Title: Sus scrofa GPX2 – Glutathione peroxidase

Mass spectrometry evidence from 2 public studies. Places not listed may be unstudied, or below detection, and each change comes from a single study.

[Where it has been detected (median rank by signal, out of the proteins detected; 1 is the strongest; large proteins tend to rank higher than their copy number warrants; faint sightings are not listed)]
- distal colon; no. 280 of 3200 (1 study)
- ileum; no. 320 of 3300 (1 study)
- proximal colon; no. 370 of 3500 (1 study)
- cecum; no. 440 of 3500 (1 study)
- stomach fundus; no. 770 of 2400 (1 study)
- stomach pylorus; no. 1200 of 3000 (1 study)
- pancreatic ductal organoids; no. 3700 of 8300 (1 study)

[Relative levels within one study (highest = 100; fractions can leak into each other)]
- distal colon 100, proximal colon 91, jejunum 46

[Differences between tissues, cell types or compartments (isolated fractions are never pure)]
- jejunum vs proximal colon — gastrointestinal mucus of adult pig — 2x lower (n=3)